## Equus caballus Uncharacterized protein (MYOM3)

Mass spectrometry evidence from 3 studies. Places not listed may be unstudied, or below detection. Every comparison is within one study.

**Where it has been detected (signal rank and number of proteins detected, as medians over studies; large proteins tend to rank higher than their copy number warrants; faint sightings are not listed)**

right ventricle  #560 of 4600 (1 study)
right atrium  #760 of 3900 (2 studies, 620 to 900)
left ventricle  #760 of 3600 (2 studies, 640 to 880)
left atrium  #920 of 3100 (3 studies, 570 to 1100)